## SPD_1962 PHB domain-containing protein, Streptococcus pneumoniae

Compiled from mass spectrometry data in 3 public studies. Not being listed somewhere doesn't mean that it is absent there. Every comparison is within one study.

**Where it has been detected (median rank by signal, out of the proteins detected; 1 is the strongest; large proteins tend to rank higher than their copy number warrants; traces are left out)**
cultured cells; #660 of 1300 (1 study)

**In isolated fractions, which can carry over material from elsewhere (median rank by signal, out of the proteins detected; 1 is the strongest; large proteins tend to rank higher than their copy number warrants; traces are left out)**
cultured cells, extracellular vesicles; #160 of 660 (1 study)

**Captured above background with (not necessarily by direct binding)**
GpsB-FLAG pull-down vs untagged wild-type mock pull-down, in anti-FLAG pull-downs from formaldehyde-crosslinked Streptococcus pneumoniae D39 cells grown in BHI medium: 3x (n=3)